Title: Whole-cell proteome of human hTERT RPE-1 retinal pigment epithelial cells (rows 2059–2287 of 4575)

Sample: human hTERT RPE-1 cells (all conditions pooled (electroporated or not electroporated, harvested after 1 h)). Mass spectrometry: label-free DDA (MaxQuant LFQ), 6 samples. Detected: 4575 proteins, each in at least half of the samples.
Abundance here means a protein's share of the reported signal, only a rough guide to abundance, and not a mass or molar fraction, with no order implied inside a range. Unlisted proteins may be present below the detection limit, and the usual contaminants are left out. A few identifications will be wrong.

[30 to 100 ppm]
  ACBD3 Golgi resident protein GCP60
  ACIN1 Apoptotic chromatin condensation inducer in the nucleus
  ACY1 Aminoacylase-1
  ADISSP Adipose-secreted signaling protein
  ANAPC7 Anaphase-promoting complex subunit 7
  ARFGAP3 ADP-ribosylation factor GTPase-activating protein 3
  ARFIP1 Arfaptin-1
  ARHGAP17 Rho GTPase-activating protein 17
  ARHGAP29 Rho GTPase-activating protein 29
  ATP6V0D1 V-type proton ATPase subunit d 1
  BAG5 BAG family molecular chaperone regulator 5
  BAZ1B Tyrosine-protein kinase BAZ1B
  BYSL Bystin
  CACNA2D1 Voltage-dependent calcium channel subunit alpha-2/delta-1
  CCAR1 Cell division cycle and apoptosis regulator protein 1
  CDC5L Cell division cycle 5-like protein
  CIAO1 Probable cytosolic iron-sulfur protein assembly protein CIAO1
  CISD2 CDGSH iron-sulfur domain-containing protein 2
  CLPTM1 Putative lipid scramblase CLPTM1
  COMMD3 COMM domain-containing protein 3
  COMMD4 COMM domain-containing protein 4
  CUL1 Cullin-1
  CUX1 Homeobox protein cut-like 1
  CYB5R1 NADH-cytochrome b5 reductase 1
  DAP Death-associated protein 1
  DCTD Deoxycytidylate deaminase
  DLG1 Disks large homolog 1
  DMAC1 Distal membrane-arm assembly complex protein 1
  DNAJC13 DnaJ homolog subfamily C member 13
  DNAJC3 DnaJ homolog subfamily C member 3
  DNAJC5 DnaJ homolog subfamily C member 5
  DNPEP Aspartyl aminopeptidase
  DPH5 Diphthine methyl ester synthase
  DTD1 D-aminoacyl-tRNA deacylase 1
  DUSP3 Dual specificity protein phosphatase 3
  ECH1 Delta(3,5)-Delta(2,4)-dienoyl-CoA isomerase, mitochondrial
  EFL1 Elongation factor-like GTPase 1
  EIF2B1 Translation initiation factor eIF2B subunit alpha
  EIF2B2 Translation initiation factor eIF2B subunit beta
  EIF2B3 Translation initiation factor eIF2B subunit gamma
  EMC7 Endoplasmic reticulum membrane protein complex subunit 7
  ENAH Protein enabled homolog
  ENDOD1 Endonuclease domain-containing 1 protein
  EXOSC7 Exosome complex component RRP42
  FAP Prolyl endopeptidase FAP
  FOCAD Focadhesin
  FTH1 Ferritin heavy chain
  FUT8 Alpha-(1,6)-fucosyltransferase
  GADD45GIP1 Large ribosomal subunit protein mL64
  GALK1 Galactokinase
  GAMT Guanidinoacetate N-methyltransferase
  GAPVD1 GTPase-activating protein and VPS9 domain-containing protein 1
  GMPPB Mannose-1-phosphate guanylyltransferase catalytic subunit beta
  GNAI3 Guanine nucleotide-binding protein G(i) subunit alpha-3
  GNAQ Guanine nucleotide-binding protein G(q) subunit alpha
  GOLGA4 Golgin subfamily A member 4
  GSK3B Glycogen synthase kinase-3 beta
  GSTK1 Glutathione S-transferase kappa 1
  GTF2F1 General transcription factor IIF subunit 1
  GTPBP4 GTP-binding protein 4
  HACD3 Very-long-chain (3R)-3-hydroxyacyl-CoA dehydratase 3
  HCFC1 Host cell factor 1
  HDGFL3 Hepatoma-derived growth factor-related protein 3
  HMBS Porphobilinogen deaminase
  IFT25 Intraflagellar transport protein 25 homolog
  IGF2BP2 Insulin-like growth factor 2 mRNA-binding protein 2
  ILKAP Integrin-linked kinase-associated serine/threonine phosphatase 2C
  ILVBL 2-hydroxyacyl-CoA lyase 2
  IMPA1 Inositol monophosphatase 1
  IRGQ Immunity-related GTPase family Q protein
  JUP Junction plakoglobin
  KIF14 Kinesin-like protein KIF14
  KIF1B Kinesin-like protein KIF1B
  LDLR Low-density lipoprotein receptor
  LOXL2 Lysyl oxidase homolog 2
  LSM12 Protein LSM12
  LUC7L3 Luc7-like protein 3
  MAP2K2 Dual specificity mitogen-activated protein kinase kinase 2
  MAP4K5 Mitogen-activated protein kinase kinase kinase kinase 5
  MAVS Mitochondrial antiviral-signaling protein
  MPST 3-mercaptopyruvate sulfurtransferase
  MRPL1 Large ribosomal subunit protein uL1m
  MRPL15 Large ribosomal subunit protein uL15m
  MRPL19 Large ribosomal subunit protein bL19m
  MRPL24 Large ribosomal subunit protein uL24m
  MRPL53 Large ribosomal subunit protein mL53
  MRPL9 Large ribosomal subunit protein bL9m
  MRPS16 Small ribosomal subunit protein bS16m
  MRPS23 Small ribosomal subunit protein mS23
  MRPS35 Small ribosomal subunit protein mS35
  MTA2 Metastasis-associated protein MTA2
  MTX1 Metaxin-1
  NDUFA10 NADH dehydrogenase [ubiquinone] 1 alpha subcomplex subunit 10, mitochondrial
  NDUFA7 NADH dehydrogenase [ubiquinone] 1 alpha subcomplex subunit 7
  NDUFV3 NADH dehydrogenase [ubiquinone] flavoprotein 3, mitochondrial
  NEB Nebulin
  NEDD1 Protein NEDD1
  NEGR1 Neuronal growth regulator 1
  NIFK MKI67 FHA domain-interacting nucleolar phosphoprotein
  NIP7 60S ribosome subunit biogenesis protein NIP7 homolog
  NOC2L Nucleolar complex protein 2 homolog
  NOC3L Nucleolar complex protein 3 homolog
  NOL9 Polynucleotide 5'-hydroxyl-kinase NOL9
  NSUN2 RNA cytosine C(5)-methyltransferase NSUN2
  NT5DC1 5'-nucleotidase domain-containing protein 1
  NUDCD2 NudC domain-containing protein 2
  NUFIP2 FMR1-interacting protein NUFIP2
  NUP160 Nuclear pore complex protein Nup160
  NUP37 Nucleoporin Nup37
  NUP58 Nucleoporin p58/p45
  OGT UDP-N-acetylglucosamine--peptide N-acetylglucosaminyltransferase 110 kDa subunit
  P4HA2 Prolyl 4-hydroxylase subunit alpha-2
  PAK1 Serine/threonine-protein kinase PAK 1
  PALS1 Protein PALS1
  PBRM1 Protein polybromo-1
  PDE12 2',5'-phosphodiesterase 12
  PEF1 Peflin
  PGAM5 Serine/threonine-protein phosphatase PGAM5, mitochondrial
  PGP Glycerol-3-phosphate phosphatase
  PIGS GPI-anchor transamidase component PIGS
  PMPCB Mitochondrial-processing peptidase subunit beta
  POLDIP2 Polymerase delta-interacting protein 2
  PPAT Amidophosphoribosyltransferase
  PRKAA1 5'-AMP-activated protein kinase catalytic subunit alpha-1
  PRPF4 U4/U6 small nuclear ribonucleoprotein Prp4
  PSMG2 Proteasome assembly chaperone 2
  PTCD3 Small ribosomal subunit protein mS39
  PURB Transcriptional regulator protein Pur-beta
  RAB21 Ras-related protein Rab-21
  RAB5B Ras-related protein Rab-5B
  RAPH1 Ras-associated and pleckstrin homology domains-containing protein 1
  RBM10 RNA-binding protein 10
  RBM17 Splicing factor 45
  RBMS1 RNA-binding motif, single-stranded-interacting protein 1
  RDH11 Retinol dehydrogenase 11
  RFC1 Replication factor C subunit 1
  RNF126 E3 ubiquitin-protein ligase RNF126
  RNF181 E3 ubiquitin-protein ligase RNF181
  ROCK2 Rho-associated protein kinase 2
  RPL7L1 Ribosomal protein uL30-like
  SDE2 Splicing regulator SDE2
  SEC62 Translocation protein SEC62
  SERPINB8 Serpin B8
  SH2D4A SH2 domain-containing protein 4A
  SIGMAR1 Sigma non-opioid intracellular receptor 1
  SLC25A11 Mitochondrial 2-oxoglutarate/malate carrier protein
  SLC26A2 Sulfate transporter
  SMAP Small acidic protein
  SMARCA5 SWI/SNF-related matrix-associated actin-dependent regulator of chromatin subfamily A member 5
  SMNDC1 Survival of motor neuron-related-splicing factor 30
  SNX9 Sorting nexin-9
  SRP19 Signal recognition particle 19 kDa protein
  STRN Striatin
  STT3B Dolichyl-diphosphooligosaccharide--protein glycosyltransferase subunit STT3B
  STXBP1 Syntaxin-binding protein 1
  TBL3 Transducin beta-like protein 3
  TFAM Transcription factor A, mitochondrial
  TGOLN2 Trans-Golgi network integral membrane protein 2
  TMED5 Transmembrane emp24 domain-containing protein 5
  TOMM22 Mitochondrial import receptor subunit TOM22 homolog
  TOMM40 Mitochondrial import receptor subunit TOM40 homolog
  TOR1A Torsin-1A
  TRA2A Transformer-2 protein homolog alpha
  TRAF2 TNF receptor-associated factor 2
  TRIP12 E3 ubiquitin-protein ligase TRIP12
  TRMT10C tRNA methyltransferase 10 homolog C
  TTI1 TELO2-interacting protein 1 homolog
  UBE2H Ubiquitin-conjugating enzyme E2 H
  UBE2Z Ubiquitin-conjugating enzyme E2 Z
  UQCC2 Ubiquinol-cytochrome c reductase complex assembly factor 2
  USP7 Ubiquitin carboxyl-terminal hydrolase 7
  VRK1 Serine/threonine-protein kinase VRK1
  WDR18 WD repeat-containing protein 18
  WDR45 WD repeat domain phosphoinositide-interacting protein 4
  WDR75 WD repeat-containing protein 75
  YAP1 Transcriptional coactivator YAP1
  YES1 Tyrosine-protein kinase Yes
  YY2/YY1 Transcription factor YY2
  ZC3H15 Zinc finger CCCH domain-containing protein 15
  ZMYM3 Zinc finger MYM-type protein 3
  ZNRD2 Protein ZNRD2

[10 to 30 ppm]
  AFDN Afadin
  CAV2 Caveolin-2
  CDK2 Cyclin-dependent kinase 2
  CDK5RAP2 CDK5 regulatory subunit-associated protein 2
  CHMP1A Charged multivesicular body protein 1a
  CHP1 Calcineurin B homologous protein 1
  CSPG4 Chondroitin sulfate proteoglycan 4
  DCTN4 Dynactin subunit 4
  DCUN1D1 DCN1-like protein 1
  DEGS1 Sphingolipid delta(4)-desaturase DES1
  DERA Deoxyribose-phosphate aldolase
  DLGAP4 Disks large-associated protein 4
  DNAJB6 DnaJ homolog subfamily B member 6
  ELP1 Elongator complex protein 1
  EXOSC5 Exosome complex component RRP46
  FRYL Protein furry homolog-like
  FYCO1 FYVE and coiled-coil domain-containing protein 1
  IK Protein Red
  KANK2 KN motif and ankyrin repeat domain-containing protein 2
  LZIC Protein LZIC
  MAP2 Microtubule-associated protein 2
  MAPRE2 Microtubule-associated protein RP/EB family member 2
  MMUT Methylmalonyl-CoA mutase, mitochondrial
  NCDN Neurochondrin
  NDUFB4 NADH dehydrogenase [ubiquinone] 1 beta subcomplex subunit 4
  NEK9 Serine/threonine-protein kinase Nek9
  NUP85 Nuclear pore complex protein Nup85
  OGFR Opioid growth factor receptor
  OVCA2 Esterase OVCA2
  PLXNB2 Plexin-B2
  POGLUT3 Protein O-glucosyltransferase 3
  RELA Transcription factor p65
  RIPK1 Receptor-interacting serine/threonine-protein kinase 1
  RPE Ribulose-phosphate 3-epimerase
  SACM1L Phosphatidylinositol-3-phosphatase SAC1
  SEC63 Translocation protein SEC63 homolog
  SERF2 Small EDRK-rich factor 2
  SNX5 Sorting nexin-5
  SON Protein SON
  TBCE Tubulin-specific chaperone E
  TCEAL3/TCEAL6/TCEAL5 Transcription elongation factor A protein-like 3
  TNKS1BP1 182 kDa tankyrase-1-binding protein
  TPMT Thiopurine S-methyltransferase
  TUBGCP2 Gamma-tubulin complex component 2
  UBE2T Ubiquitin-conjugating enzyme E2 T
  VPS28 Vacuolar protein sorting-associated protein 28 homolog
  WDR82 WD repeat-containing protein 82
  WIPI2 WD repeat domain phosphoinositide-interacting protein 2